Protein Wnt-6 (Wnt6) in Mus musculus

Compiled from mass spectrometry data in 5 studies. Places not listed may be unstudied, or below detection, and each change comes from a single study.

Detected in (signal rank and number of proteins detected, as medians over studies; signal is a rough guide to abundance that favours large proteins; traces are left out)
femur; no. 3200 of 6200 (1 study)
pelvis; no. 3200 of 6100 (1 study)
forearm bone; no. 3400 of 6400 (1 study)
somites; no. 4600 of 7800 (1 study)
anterior presomitic mesoderm; no. 4900 of 7800 (1 study)
posterior presomitic mesoderm; no. 4900 of 7800 (1 study)
gonadal white adipocytes; no. 5000 of 7600 (1 study)

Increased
tirapazamine-resistant subline (kept in 5 µM tirapazamine) vs parental line [mouse MH22a hepatoma cells]: 1.4x (n=3)
postnatal day 15 vs day 10 [oocytes isolated from mouse ovaries]: 3.7x (n=6)